# Pseudomonas putida PP_3330 (Outer membrane ferric siderophore receptor) [Q88HM4]

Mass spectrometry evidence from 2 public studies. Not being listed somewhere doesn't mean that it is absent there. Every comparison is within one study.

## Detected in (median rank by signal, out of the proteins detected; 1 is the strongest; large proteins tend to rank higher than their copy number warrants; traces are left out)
  cultured cells: rank 1600 of 2600 (1 study)

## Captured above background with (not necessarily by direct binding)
  Pseudomonas putida KT2440 cells labeled in situ and enriched on streptavidin; PQQ2 probe vs native PQQ: 4× (n=4)
  Pseudomonas putida KT2440 cells labeled in situ and enriched on streptavidin; PQQ4 probe vs native PQQ: 2.7× (n=4)